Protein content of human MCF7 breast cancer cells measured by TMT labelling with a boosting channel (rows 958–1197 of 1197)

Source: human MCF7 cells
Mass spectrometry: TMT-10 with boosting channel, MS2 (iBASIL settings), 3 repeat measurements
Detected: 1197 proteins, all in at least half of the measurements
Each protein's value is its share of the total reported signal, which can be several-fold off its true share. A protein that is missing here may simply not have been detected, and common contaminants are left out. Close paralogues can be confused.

gene	protein	amount (ppm)
USP10	Ubiquitin carboxyl-terminal hydrolase 10	160
MTPN	Myotrophin	160
SNRPGP15/SNRPG	Putative small nuclear ribonucleoprotein G-like protein 15	160
AP2S1	AP-2 complex subunit sigma	160
THRAP3	Thyroid hormone receptor-associated protein 3	160
ATAD3A/ATAD3C	ATPase family AAA domain-containing protein 3A	160
DDX27	Probable ATP-dependent RNA helicase DDX27	160
AP1M2	AP-1 complex subunit mu-2	160
NDUFB10	NADH dehydrogenase [ubiquinone] 1 beta subcomplex subunit 10	160
MCM2	DNA replication licensing factor MCM2	160
ATP5F1E/ATP5F1EP2	ATP synthase F(1) complex subunit epsilon, mitochondrial	160
VTA1	Vacuolar protein sorting-associated protein VTA1 homolog	160
RAB8A/RAB8B	Ras-related protein Rab-8A	160
CTNND1	Catenin delta-1	160
SCARB2	Lysosome membrane protein 2	160
AIMP1	Aminoacyl tRNA synthase complex-interacting multifunctional protein 1	160
HADH	Hydroxyacyl-coenzyme A dehydrogenase, mitochondrial	160
SEPTIN2	Septin-2	160
PFDN6	Prefoldin subunit 6	150
TMEM43	Transmembrane protein 43	150
PODXL	Podocalyxin	150
STT3B	Dolichyl-diphosphooligosaccharide--protein glycosyltransferase subunit STT3B	150
PCBP2	Poly(rC)-binding protein 2	150
KPNA2	Importin subunit alpha-1	150
MAPRE1	Microtubule-associated protein RP/EB family member 1	150
EIF3K	Eukaryotic translation initiation factor 3 subunit K	150
NRDC	Nardilysin	150
TFF1	Trefoil factor 1	150
TSFM	Elongation factor Ts, mitochondrial	150
YTHDF1/YTHDF2/YTHDF3	YTH domain-containing family protein 1	140
SNRPD1	Small nuclear ribonucleoprotein Sm D1	140
PMPCB	Mitochondrial-processing peptidase subunit beta	140
S100A16	Protein S100-A16	140
EMC2	ER membrane protein complex subunit 2	140
GFUS	GDP-L-fucose synthase	140
ARPC5	Actin-related protein 2/3 complex subunit 5	140
MSH6	DNA mismatch repair protein Msh6	140
CAPZA2	F-actin-capping protein subunit alpha-2	140
PAXX	Protein PAXX	140
COPS2	COP9 signalosome complex subunit 2	140
DPY30	Protein dpy-30 homolog	140
MRPS7	Small ribosomal subunit protein uS7m	140
ESYT2	Extended synaptotagmin-2	140
SEC31A	Protein transport protein Sec31A	140
FARSA	Phenylalanine--tRNA ligase alpha subunit	140
CD9	CD9 antigen	140
SNRPA1	U2 small nuclear ribonucleoprotein A'	130
USMG5_HUMAN	Up-regulated during skeletal muscle growth protein 5	130
S100A10	Protein S100-A10	130
HUWE1	E3 ubiquitin-protein ligase HUWE1	130
AKR7A2	Aflatoxin B1 aldehyde reductase member 2	130
SEC61A1	Protein transport protein Sec61 subunit alpha isoform 1	130
PCBD1	Pterin-4-alpha-carbinolamine dehydratase	130
EIF3M	Eukaryotic translation initiation factor 3 subunit M	130
MAGED2	Melanoma-associated antigen D2	130
CMC2_HUMAN	Calcium-binding mitochondrial carrier protein Aralar2	130
SH3BGRL3	SH3 domain-binding glutamic acid-rich-like protein 3	130
NPEPL1	Probable aminopeptidase NPEPL1	130
ACOT7	Cytosolic acyl coenzyme A thioester hydrolase	130
BCAT2	Branched-chain-amino-acid aminotransferase, mitochondrial	130
CMPK1	UMP-CMP kinase	130
CYB5A	Cytochrome b5	130
UQCRH	Cytochrome b-c1 complex subunit 6, mitochondrial	130
RBM42	RNA-binding protein 42	130
PSMD5	26S proteasome non-ATPase regulatory subunit 5	130
RPA3	Replication protein A 14 kDa subunit	130
LSM14A	Protein LSM14 homolog A	130
U2AF1	Splicing factor U2AF 35 kDa subunit	130
PGLS	6-phosphogluconolactonase	130
MARCKSL1	MARCKS-related protein	130
BANF1	Barrier-to-autointegration factor	130
TSN	Translin	130
PFDN2	Prefoldin subunit 2	130
NCBP1	Nuclear cap-binding protein subunit 1	120
VCL	Vinculin	120
CIRBP	Cold-inducible RNA-binding protein	120
CBR1	Carbonyl reductase [NADPH] 1	120
FKBP8	Peptidyl-prolyl cis-trans isomerase FKBP8	120
STOML2	Stomatin-like protein 2, mitochondrial	120
EIF3G	Eukaryotic translation initiation factor 3 subunit G	120
RAP2C/RAP2B/RAP2A	Ras-related protein Rap-2c	120
HN1_HUMAN	Hematological and neurological expressed 1 protein	120
NAMPT	Nicotinamide phosphoribosyltransferase	120
VASP	Vasodilator-stimulated phosphoprotein	120
NDUFS3	NADH dehydrogenase [ubiquinone] iron-sulfur protein 3, mitochondrial	120
PSMB7	Proteasome subunit beta type-7	120
SPTBN4	Spectrin beta chain, non-erythrocytic 4	120
TACO1	Translational activator of cytochrome c oxidase 1	110
SPTBN1	Spectrin beta chain, non-erythrocytic 1	110
RRS1	Ribosome biogenesis regulatory protein homolog	110
PRPSAP2/PRPSAP1	Phosphoribosyl pyrophosphate synthase-associated protein 2	110
NIPSNAP1	Protein NipSnap homolog 1	110
EIF2A	Eukaryotic translation initiation factor 2A	110
AIMP2	Aminoacyl tRNA synthase complex-interacting multifunctional protein 2	110
UBXN4	UBX domain-containing protein 4	110
CSTB	Cystatin-B	110
GSS	Glutathione synthetase	110
MRPS2	Small ribosomal subunit protein uS2m	110
PSMD4	26S proteasome non-ATPase regulatory subunit 4	110
ADI1	Acireductone dioxygenase	110
PREB_HUMAN	Prolactin regulatory element-binding protein	110
PPP1CB	Serine/threonine-protein phosphatase PP1-beta catalytic subunit	110
PPIC	Peptidyl-prolyl cis-trans isomerase C	100
CDC5L	Cell division cycle 5-like protein	100
SMC1A	Structural maintenance of chromosomes protein 1A	100
SYAP1	Synapse-associated protein 1	100
SART1	U4/U6.U5 tri-snRNP-associated protein 1	100
VDAC3	Non-selective voltage-gated ion channel VDAC3	100
BCAS2	Pre-mRNA-splicing factor SPF27	100
CTCF	Transcriptional repressor CTCF	100
ARF6	ADP-ribosylation factor 6	100
PABPC4	Polyadenylate-binding protein 4	100
MEPCE	7SK snRNA methylphosphate capping enzyme	100
HTATSF1	17S U2 SnRNP complex component HTATSF1	99
SF3B4	Splicing factor 3B subunit 4	99
SRRT	Serrate RNA effector molecule homolog	98
PGAM5	Serine/threonine-protein phosphatase PGAM5, mitochondrial	98
SF3A3	Splicing factor 3A subunit 3	97
HCFC1	Host cell factor 1	97
PGAP1	GPI inositol-deacylase	96
HINT2	Adenosine 5'-monophosphoramidase HINT2	95
DNAJB1	DnaJ homolog subfamily B member 1	94
GLRX5	Glutaredoxin-related protein 5, mitochondrial	93
NLN	Neurolysin, mitochondrial	92
CSRP1	Cysteine and glycine-rich protein 1	90
SEC11A	Signal peptidase complex catalytic subunit SEC11A	90
FA49B_HUMAN	Protein FAM49B	90
PSMC4	26S proteasome regulatory subunit 6B	89
TPD52L1	Tumor protein D53	89
PBDC1	Protein PBDC1	88
PPM1G	Protein phosphatase 1G	88
DNAAF5	Dynein axonemal assembly factor 5	85
PGM2	Phosphopentomutase	83
CPSF6	Cleavage and polyadenylation specificity factor subunit 6	83
TRMT112	Multifunctional methyltransferase subunit TRM112-like protein	83
ASNA_HUMAN		83
TIMM8A	Mitochondrial import inner membrane translocase subunit Tim8 A	83
CYFIP1/CYFIP2	Cytoplasmic FMR1-interacting protein 1	82
NDUFV1	NADH dehydrogenase [ubiquinone] flavoprotein 1, mitochondrial	82
VAT1	Synaptic vesicle membrane protein VAT-1 homolog	82
TMOD3	Tropomodulin-3	82
ZFPL1	Zinc finger protein-like 1	81
HGS	Hepatocyte growth factor-regulated tyrosine kinase substrate	81
U2SURP	U2 snRNP-associated SURP motif-containing protein	80
ARHGAP1	Rho GTPase-activating protein 1	80
SF3A1	Splicing factor 3A subunit 1	78
MYDGF	Myeloid-derived growth factor	77
NIT2	Omega-amidase NIT2	75
ZYX	Zyxin	75
TXNRD1	Thioredoxin reductase 1, cytoplasmic	75
MYO1C	Unconventional myosin-Ic	74
PNN	Pinin	73
SNX12	Sorting nexin-12	72
SNRPE	Small nuclear ribonucleoprotein E	71
PFDN5	Prefoldin subunit 5	70
RPN2	Dolichyl-diphosphooligosaccharide--protein glycosyltransferase subunit 2	70
LTA4H	Leukotriene A-4 hydrolase	70
BUB3	Mitotic checkpoint protein BUB3	69
NDUFS7	NADH dehydrogenase [ubiquinone] iron-sulfur protein 7, mitochondrial	68
ALDH7A1	Alpha-aminoadipic semialdehyde dehydrogenase	66
BCLAF1	Bcl-2-associated transcription factor 1	66
NSF	Vesicle-fusing ATPase	66
ATP5MF	ATP synthase F(0) complex subunit f, mitochondrial	64
IPO7	Importin-7	63
AP1S1	AP-1 complex subunit sigma-1A	63
SUCLA2	Succinate--CoA ligase [ADP-forming] subunit beta, mitochondrial	63
KLC4	Kinesin light chain 4	63
PYCR1/PYCR2	Pyrroline-5-carboxylate reductase 1, mitochondrial	62
LRRC47	Leucine-rich repeat-containing protein 47	61
UBE2L3	Ubiquitin-conjugating enzyme E2 L3	60
MRTO4	mRNA turnover protein 4 homolog	59
COX7A2	Cytochrome c oxidase subunit 7A2, mitochondrial	59
SNRPA	U1 small nuclear ribonucleoprotein A	58
PSMD11	26S proteasome non-ATPase regulatory subunit 11	58
RTN4	Reticulon-4	58
LAMP2	Lysosome-associated membrane glycoprotein 2	57
UBXN1	UBX domain-containing protein 1	57
RCOR1/RCOR3	REST corepressor 1	57
DDX19A/DDX19B	ATP-dependent RNA helicase DDX19A	57
JUP	Junction plakoglobin	56
DAP	Death-associated protein 1	56
RRM1	Ribonucleoside-diphosphate reductase large subunit	56
HSPBP1	Hsp70-binding protein 1	52
GNPNAT1	Glucosamine 6-phosphate N-acetyltransferase	52
PRKAR1A	cAMP-dependent protein kinase type I-alpha regulatory subunit	52
SAE1	SUMO-activating enzyme subunit 1	51
GLOD4	Glyoxalase domain-containing protein 4	51
RAB5A/RAB5B	Ras-related protein Rab-5A	51
STOM	Stomatin	50
SURF4	Surfeit locus protein 4	50
ETF1	Eukaryotic peptide chain release factor subunit 1	50
TMCO1	Calcium load-activated calcium channel	49
LXN	Latexin	49
POGZ	Pogo transposable element with ZNF domain	49
RPS15	Small ribosomal subunit protein uS19	49
MRPS16	Small ribosomal subunit protein bS16m	48
CHLSN	Protein cholesin	48
TAX1BP3	Tax1-binding protein 3	46
TXNDC12	Thioredoxin domain-containing protein 12	46
DCTPP1	dCTP pyrophosphatase 1	43
DHCR24	Delta(24)-sterol reductase	42
PGRMC2	Membrane-associated progesterone receptor component 2	41
DDX6	Probable ATP-dependent RNA helicase DDX6	41
SLC27A4	Long-chain fatty acid transport protein 4	41
TUBA1C	Tubulin alpha-1C chain	41
COMT	Catechol O-methyltransferase	39
FIS1	Mitochondrial fission 1 protein	39
ES1_HUMAN	ES1 protein homolog, mitochondrial	38
PPP2R5C/PPP2R5E/PPP2R5D	Serine/threonine-protein phosphatase 2A 56 kDa regulatory subunit gamma isoform	37
CYB5B	Cytochrome b5 type B	35
SSR1	Translocon-associated protein subunit alpha	35
API5	Apoptosis inhibitor 5	34
RTN3	Reticulon-3	33
MYBBP1A	Myb-binding protein 1A	32
GORASP2	Golgi reassembly-stacking protein 2	31
PAK4/PAK5	Serine/threonine-protein kinase PAK 4	29
TOMM6	Mitochondrial import receptor subunit TOM6 homolog	29
NOC2L	Nucleolar complex protein 2 homolog	28
EIF3E	Eukaryotic translation initiation factor 3 subunit E	24
TIMM50	Mitochondrial import inner membrane translocase subunit TIM50	22
PMPCA	Mitochondrial-processing peptidase subunit alpha	22
GEMIN5	Gem-associated protein 5	21
RCL1	RNA 3'-terminal phosphate cyclase-like protein	18
GSR	Glutathione reductase, mitochondrial	17
QNG1	Queuosine 5'-phosphate N-glycosylase/hydrolase	17
SRSF9	Serine/arginine-rich splicing factor 9	17
XPO5	Exportin-5	11
CN166_HUMAN	UPF0568 protein C14orf166	11
NRAP	Nebulin-related-anchoring protein	11
FLOT2	Flotillin-2	10
PSMD12	26S proteasome non-ATPase regulatory subunit 12	7.9
SMARCD2/SMARCD3/SMARCD1	SWI/SNF-related matrix-associated actin-dependent regulator of chromatin subfamily D member 2	6.2
GRSF1	G-rich sequence factor 1	6.1
ACP1	Low molecular weight phosphotyrosine protein phosphatase	5.7
TKFC	Triokinase/FMN cyclase	5.4
MTCH1	Mitochondrial carrier homolog 1	5.2
EIF3H	Eukaryotic translation initiation factor 3 subunit H	5.2
GRN	Progranulin	4.2
NUP160	Nuclear pore complex protein Nup160	4
PPAN	Suppressor of SWI4 1 homolog	3.5